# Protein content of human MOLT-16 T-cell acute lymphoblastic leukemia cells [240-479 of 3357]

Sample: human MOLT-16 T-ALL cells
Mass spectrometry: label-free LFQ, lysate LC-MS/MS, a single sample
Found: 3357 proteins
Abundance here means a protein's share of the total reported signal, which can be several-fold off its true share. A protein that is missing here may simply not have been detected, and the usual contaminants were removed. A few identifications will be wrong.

ELAVL1/ELAVL2/ELAVL4 [790 ppm]
PRPF8 [790 ppm]
TMPO [790 ppm]
VDAC2 [780 ppm]
TXN [780 ppm]
TMSB10 [780 ppm]
FBL [770 ppm]
YWHAB [770 ppm]
FUS [770 ppm]
DHX15 [770 ppm]
PRPF19 [760 ppm]
EIF2S3/EIF2S3B [750 ppm]
RPL32 [750 ppm]
RPL15 [740 ppm]
RAC1 [740 ppm]
FUBP1 [730 ppm]
PTGES3 [730 ppm]
HSPH1 [730 ppm]
CBX3 [730 ppm]
H2AZ2/H2AZ1 [720 ppm]
SNRNP200 [720 ppm]
RBBP7 [720 ppm]
RPL26 [720 ppm]
DPYSL2 [710 ppm]
PEBP1 [710 ppm]
GLUD1/GLUD2 [710 ppm]
GART [710 ppm]
ARPC1B [700 ppm]
VAT1 [700 ppm]
EIF4G1/C7orf57 [700 ppm]
SEPTIN6 [690 ppm]
MKI67 [690 ppm]
SND1 [690 ppm]
SEPTIN7/SEPTIN14 [690 ppm]
AARS1 [690 ppm]
IPO5 [680 ppm]
HNRNPA0 [680 ppm]
PSME2 [680 ppm]
CAND1/CAND2 [680 ppm]
SUB1 [670 ppm]
MAPRE1 [670 ppm]
IARS1 [660 ppm]
EIF3A [660 ppm]
CHD4 [660 ppm]
SUPT16H [660 ppm]
RPL35 [660 ppm]
GMPS [660 ppm]
PRDX3 [660 ppm]
MYL12A/MYL12B/MYL9 [650 ppm]
IFI16 [640 ppm]
ARF1/ARF3 [640 ppm]
GNAI2 [640 ppm]
VARS1 [640 ppm]
RPS21 [640 ppm]
NACA/NACA4P [640 ppm]
TUFM [640 ppm]
LRPPRC [630 ppm]
DDX21 [630 ppm]
PRMT1/PRMT8 [630 ppm]
ACTR3/ACTR3B/ACTR3C [630 ppm]
PAK2 [630 ppm]
CAD/CPS1 [630 ppm]
PDIA4 [630 ppm]
SF3B2 [630 ppm]
MYO1G [620 ppm]
PPP2R1A [620 ppm]
TOP1 [620 ppm]
SSRP1 [620 ppm]
RPL13A/RPL13AP3 [610 ppm]
HYOU1/TEX15 [610 ppm]
RPS5 [610 ppm]
SEPTIN9 [610 ppm]
RPS26/RPS26P11 [600 ppm]
G6PD [600 ppm]
SERBP1 [600 ppm]
SET [600 ppm]
RPL36 [600 ppm]
HNRNPR [590 ppm]
ANP32A/ANP32D/ANP32CP [590 ppm]
RPL24 [590 ppm]
RPL38 [590 ppm]
SRSF1 [590 ppm]
PSMA6 [590 ppm]
DNAJC13 [590 ppm]
DDB1 [590 ppm]
S100A4 [590 ppm]
EEF1B2 [580 ppm]
ILF2 [580 ppm]
RHOA/RHOB [580 ppm]
PRDX2 [570 ppm]
PHB1 [570 ppm]
ERH [570 ppm]
COPA [570 ppm]
EIF4A3 [570 ppm]
RPS17 [560 ppm]
PPP1CA [560 ppm]
TPR [560 ppm]
PSMA1 [560 ppm]
ALYREF [560 ppm]
HCLS1 [560 ppm]
SNRPD3 [550 ppm]
MAT2A/MAT1A [550 ppm]
PSMA5 [550 ppm]
NUDC [550 ppm]
DUT [550 ppm]
PNP [550 ppm]
HNRNPDL [550 ppm]
UPF1 [550 ppm]
PSMD2 [550 ppm]
RPL22 [540 ppm]
CDK1/CDK3/CDK15/… [540 ppm]
HNRNPAB [540 ppm]
HNRNPUL2 [540 ppm]
ZAP70 [540 ppm]
SRSF7 [540 ppm]
RPN1 [530 ppm]
ACTR2 [530 ppm]
RUVBL2 [530 ppm]
PSMA7/PSMA8 [530 ppm]
XPO1 [530 ppm]
AKR1B1/AKR1B15 [520 ppm]
H2AC6/H2AC25/H2AC4 [520 ppm]
RPS27 [520 ppm]
TARS1 [510 ppm]
RPS7 [510 ppm]
FERMT3 [510 ppm]
RUVBL1 [510 ppm]
RPL19 [510 ppm]
EIF3B [500 ppm]
TBCA [500 ppm]
NUMA1 [490 ppm]
PPP2CA [490 ppm]
TPP2 [490 ppm]
GFPT1 [490 ppm]
EIF3C [490 ppm]
RPS28 [490 ppm]
CAPRIN1 [490 ppm]
NOP56 [480 ppm]
GTF2I/GTF2IRD2/GTF2IRD2B [480 ppm]
SNRPD2 [480 ppm]
RPS10/RPS10P5 [480 ppm]
GARS1 [480 ppm]
QARS1 [480 ppm]
ATP1A1/ATP1A2/ATP1A4/… [470 ppm]
ARPC2 [470 ppm]
GSTP1 [470 ppm]
YWHAG [470 ppm]
PHB2 [470 ppm]
DDX6 [470 ppm]
SRI [460 ppm]
AK2 [460 ppm]
FEN1 [460 ppm]
LARS1 [460 ppm]
RPL27A [460 ppm]
RPL37A/RPL37AP8 [460 ppm]
PDCD6IP [460 ppm]
EFTUD2 [460 ppm]
HLA-A [460 ppm]
FH [460 ppm]
KARS1 [460 ppm]
RPS24 [450 ppm]
PRKCSH [450 ppm]
EIF2S1 [450 ppm]
PSMD1 [450 ppm]
BTF3 [450 ppm]
CAT [450 ppm]
OLA1 [450 ppm]
PRDX6 [440 ppm]
SNRPB [440 ppm]
RPA1 [440 ppm]
SF3A1 [440 ppm]
GSR [440 ppm]
PRPS2 [440 ppm]
BUB3 [430 ppm]
SH3BGRL3 [430 ppm]
ACO2 [430 ppm]
MTPN [430 ppm]
LUC7L2 [420 ppm]
C1QBP [420 ppm]
RPL35A [420 ppm]
RAC2 [420 ppm]
HK1/HKDC1 [420 ppm]
VDAC3 [410 ppm]
NHERF1 [410 ppm]
GNB1/GNB3 [410 ppm]
KPNA2 [410 ppm]
UBE2N/UBE2NL [410 ppm]
SRSF6 [410 ppm]
SSB [400 ppm]
SMC1A [400 ppm]
HDGF [400 ppm]
SNRNP70 [400 ppm]
SMARCA5 [400 ppm]
PDIA6 [400 ppm]
DIAPH1 [400 ppm]
APEX1 [390 ppm]
MARS1 [390 ppm]
YWHAH [390 ppm]
CS [390 ppm]
SNRPF [390 ppm]
DDX1 [390 ppm]
MTA2 [390 ppm]
SEPTIN2 [390 ppm]
DNAJA1 [390 ppm]
RAB7A [380 ppm]
RARS1 [380 ppm]
NAPA/NAPB [380 ppm]
HADHA [380 ppm]
RTCB [380 ppm]
RPS29 [380 ppm]
CSDE1 [380 ppm]
RBM14 [380 ppm]
EIF3L [370 ppm]
IMMT [370 ppm]
WARS1 [370 ppm]
COPB2 [370 ppm]
GSPT1 [370 ppm]
COTL1 [370 ppm]
PFAS [370 ppm]
AKR1A1 [370 ppm]
ANP32B [370 ppm]
SLC25A3 [370 ppm]
RCC1 [370 ppm]
RPL31 [360 ppm]
NUP210 [360 ppm]
SNU13 [360 ppm]
NARS1 [360 ppm]
AIMP1 [360 ppm]
SNRPD1 [360 ppm]
ABCE1 [360 ppm]
HDAC1 [350 ppm]
RAB11B/RAB11A/RAB25 [350 ppm]
RPL29 [350 ppm]
CCAR2 [350 ppm]
ATP5PO [350 ppm]
EWSR1 [350 ppm]
RPL36A/RPL36AL [350 ppm]
FKBP1A [350 ppm]
PSMD13 [350 ppm]
SAFB [350 ppm]